5572561 Leucine-rich immune protein (Coil-less), Aedes aegypti

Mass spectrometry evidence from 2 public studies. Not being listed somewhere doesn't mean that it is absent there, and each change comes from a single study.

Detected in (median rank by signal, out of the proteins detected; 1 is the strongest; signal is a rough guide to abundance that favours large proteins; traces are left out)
- Aag-2 cells (Aedes aegypti with Chikungunya virus): rank 740 of 1300 (1 study)
- Aag-2 cells: rank 910 of 1400 (1 study)
- testis (Aedes aegypti with Wolbachia pipientis): rank 1400 of 2400 (1 study)

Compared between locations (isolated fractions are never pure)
- early embryo vs testis [Aedes aegypti]: quantified only in testis (n=3)